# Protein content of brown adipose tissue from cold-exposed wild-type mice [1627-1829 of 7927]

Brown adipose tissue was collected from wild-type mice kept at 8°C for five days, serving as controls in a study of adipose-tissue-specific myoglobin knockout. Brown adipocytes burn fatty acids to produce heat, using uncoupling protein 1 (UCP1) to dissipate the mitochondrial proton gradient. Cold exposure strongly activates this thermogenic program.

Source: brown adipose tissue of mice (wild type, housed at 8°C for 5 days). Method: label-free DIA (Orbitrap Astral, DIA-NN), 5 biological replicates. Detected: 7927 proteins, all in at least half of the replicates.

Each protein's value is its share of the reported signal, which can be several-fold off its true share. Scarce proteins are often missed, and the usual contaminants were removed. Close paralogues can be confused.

  Stt3a [39 ppm]
  Abce1 [39 ppm]
  Eps15 [39 ppm]
  Swap70 [39 ppm]
  Marcks [39 ppm]
  Timmdc1 [38 ppm]
  Snrnp70 [38 ppm]
  Cops4 [38 ppm]
  Impdh2 [38 ppm]
  Trappc12 [38 ppm]
  Klc1 [38 ppm]
  Adck1 [38 ppm]
  Mrps25 [38 ppm]
  Aldh1a1 [38 ppm]
  Prpsap2 [38 ppm]
  Epb41l1 [38 ppm]
  Mrps15 [38 ppm]
  Tm9sf4 [38 ppm]
  Lipa [38 ppm]
  Hdlbp [38 ppm]
  Uck1 [38 ppm]
  Mat2b [38 ppm]
  Arl1 [38 ppm]
  Lias [37 ppm]
  Urod [37 ppm]
  Lims1 [37 ppm]
  Supv3l1 [37 ppm]
  Niban1 [37 ppm]
  Rheb [37 ppm]
  Psme2 [37 ppm]
  Elob [37 ppm]
  Nudt5 [37 ppm]
  Napa [37 ppm]
  Acyp1 [37 ppm]
  Tmx3 [37 ppm]
  Chordc1 [37 ppm]
  Cotl1 [37 ppm]
  Atp6v1c1 [37 ppm]
  Ahcyl2 [37 ppm]
  Snx12 [37 ppm]
  Lpp [37 ppm]
  Lmnb2 [37 ppm]
  Col4a1 [37 ppm]
  Itih1 [37 ppm]
  Atf1 [37 ppm]
  Gsr [37 ppm]
  Pdlim5 [37 ppm]
  Wdr82 [37 ppm]
  Pdcd6 [37 ppm]
  Psap [36 ppm]
  Serping1 [36 ppm]
  Alkbh7 [36 ppm]
  Bdh1 [36 ppm]
  Txn2 [36 ppm]
  Matr3 [36 ppm]
  Rars1 [36 ppm]
  Q91WE4 UPF0729 protein C18orf32 homolog [36 ppm]
  Pals1 [36 ppm]
  Entpd2 [36 ppm]
  Tlcd1 [36 ppm]
  Cyfip1 [36 ppm]
  Psmd5 [36 ppm]
  Ubxn4 [36 ppm]
  Isca1 [36 ppm]
  Mrps31 [36 ppm]
  Sec11a [36 ppm]
  Ap3b1 [36 ppm]
  Cpsf1 [36 ppm]
  Tars1 [36 ppm]
  Sco2 [36 ppm]
  Igf2r [36 ppm]
  Slmap [36 ppm]
  Sec23b [36 ppm]
  Pgrmc2 [36 ppm]
  Myl6 [36 ppm]
  Mrpl9 [36 ppm]
  Mrps11 [36 ppm]
  Grsf1 [36 ppm]
  Ptpmt1 [36 ppm]
  Gvin1 [36 ppm]
  Sh2b2 [36 ppm]
  Farsa [36 ppm]
  Ssr1 [36 ppm]
  Gba2 [36 ppm]
  Cops5 [35 ppm]
  Get1 [35 ppm]
  C8a [35 ppm]
  Ddx6 [35 ppm]
  Afdn [35 ppm]
  Mbnl2 [35 ppm]
  Hspa12a [35 ppm]
  Snrpa [35 ppm]
  Tra2b [35 ppm]
  Gale [35 ppm]
  Cbr3 [35 ppm]
  Tpm1 [35 ppm]
  Mcts1 [35 ppm]
  Atp6v0d1 [35 ppm]
  Sumo2 [35 ppm]
  Akr1e2 [35 ppm]
  Ap2s1 [35 ppm]
  Rad23b [35 ppm]
  Golga5 [35 ppm]
  Mrps18b [35 ppm]
  Trim56 [35 ppm]
  Vars1 [35 ppm]
  Rmnd1 [35 ppm]
  Stx4 [35 ppm]
  Uaca [35 ppm]
  Mrc1 [35 ppm]
  Tmem41a [35 ppm]
  Tmtc3 [35 ppm]
  Cep170 [35 ppm]
  Tppp3 [35 ppm]
  Naga [35 ppm]
  Iars1 [35 ppm]
  Faf1 [35 ppm]
  Cend1 [35 ppm]
  Lonp2 [35 ppm]
  Scamp2 [35 ppm]
  Sf3b6 [35 ppm]
  Srp54 [35 ppm]
  Dhx15 [35 ppm]
  Igkv6-17 [35 ppm]
  Atp5if1 [35 ppm]
  Cdh5 [34 ppm]
  Gns [34 ppm]
  Nono [34 ppm]
  Mgmt [34 ppm]
  Pnpla8 [34 ppm]
  Aimp2 [34 ppm]
  Dcps [34 ppm]
  Jagn1 [34 ppm]
  Slc1a5 [34 ppm]
  Htra2 [34 ppm]
  Kras [34 ppm]
  mt-Nd2 [34 ppm]
  Larp4 [34 ppm]
  Stag2 [34 ppm]
  Sqor [34 ppm]
  Ptdss2 [34 ppm]
  Ipo7 [34 ppm]
  Flot1 [34 ppm]
  Ssb [34 ppm]
  Stx2 [34 ppm]
  Dnajc5 [34 ppm]
  Apoa2 [34 ppm]
  Fnbp1l [34 ppm]
  Nomo1 [34 ppm]
  Trnt1 [34 ppm]
  Pecr [34 ppm]
  Hm13 [34 ppm]
  Clip1 [34 ppm]
  F11r [34 ppm]
  C4b [34 ppm]
  Chmp4b [34 ppm]
  Fhod1 [34 ppm]
  Enpep [34 ppm]
  Timm17b [34 ppm]
  Dglucy [33 ppm]
  Eftud2 [33 ppm]
  Rpia [33 ppm]
  Cttn [33 ppm]
  P01631 Ig kappa chain V-II region 26-10 [33 ppm]
  Hsd11b1 [33 ppm]
  Tmlhe [33 ppm]
  Glrx5 [33 ppm]
  Inpp1 [33 ppm]
  Ppm1a [33 ppm]
  Fetub [33 ppm]
  Pdcd10 [33 ppm]
  Pcyt1a [33 ppm]
  Mrps7 [33 ppm]
  Myl9 [33 ppm]
  Sf3b3 [33 ppm]
  Cops2 [33 ppm]
  Col4a2 [33 ppm]
  Tnnt3 [33 ppm]
  Ufc1 [33 ppm]
  Rab5a [33 ppm]
  Cdc42bpb [33 ppm]
  Pxn [33 ppm]
  Supt16h [33 ppm]
  Sigmar1 [33 ppm]
  Csde1 [33 ppm]
  Sh3glb2 [33 ppm]
  Abhd14b [33 ppm]
  Dnajc19 [33 ppm]
  Mars1 [32 ppm]
  Gys2 [32 ppm]
  Pank1 [32 ppm]
  Uap1l1 [32 ppm]
  Ckap4 [32 ppm]
  Jak1 [32 ppm]
  Nudt2 [32 ppm]
  Scpep1 [32 ppm]
  Twf2 [32 ppm]
  P04941 Ig kappa chain V-VI region NQ2-48.2.2 [32 ppm]
  Nfib [32 ppm]
  Hspa2 [32 ppm]
  Mrps35 [32 ppm]
  Dctn2 [32 ppm]
  Usp9x [32 ppm]